== High mobility group AT-hook 2 (hmga2), Danio rerio ==

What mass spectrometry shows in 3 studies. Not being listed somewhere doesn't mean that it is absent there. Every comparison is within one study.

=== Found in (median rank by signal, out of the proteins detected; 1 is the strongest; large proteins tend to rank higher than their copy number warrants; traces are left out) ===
- larval trunk — no. 1100 of 5700 (1 study)
- PAC2 cells — no. 1500 of 6400 (1 study)
- larva — no. 700 of 1300 (1 study)

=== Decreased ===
- day 14 (stationary phase) vs day 8 (exponential phase), in zebrafish PAC2 embryonic cell line cultured cells: 1.7x (n=4)
- day 18 (early stationary phase) vs day 7 (mid-exponential phase), in zebrafish PAC2 embryonic cell line cultured cells: 1.9x (n=3)